**PPARγ antagonist GW9662 versus vehicle for 4 days in human SGBS adipocytes**

GW9662 is a synthetic, irreversible antagonist of PPARγ, the nuclear receptor that controls fat cell identity and lipid storage. Differentiated human SGBS adipocytes were treated with GW9662 or DMSO vehicle for 4 days. GW9662 served as a reference PPARγ blocker in a study of bisphenol A and its halogenated alternatives.

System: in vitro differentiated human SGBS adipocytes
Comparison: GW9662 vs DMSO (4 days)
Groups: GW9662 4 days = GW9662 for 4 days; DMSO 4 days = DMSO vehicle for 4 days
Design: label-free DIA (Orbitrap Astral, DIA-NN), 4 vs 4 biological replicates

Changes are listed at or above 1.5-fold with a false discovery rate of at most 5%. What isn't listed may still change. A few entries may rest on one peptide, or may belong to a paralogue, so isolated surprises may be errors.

Of 8360 proteins compared, 1 was higher and none lower in “GW9662 4 days” than in “DMSO 4 days”.

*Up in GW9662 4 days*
CEMIP – Cell migration-inducing and hyaluronan-binding protein  2.2-fold, q=0.004

The proteome barely moved. CEMIP, a hyaluronan-binding protein, rose 2.2-fold, and a single change like this should be treated cautiously.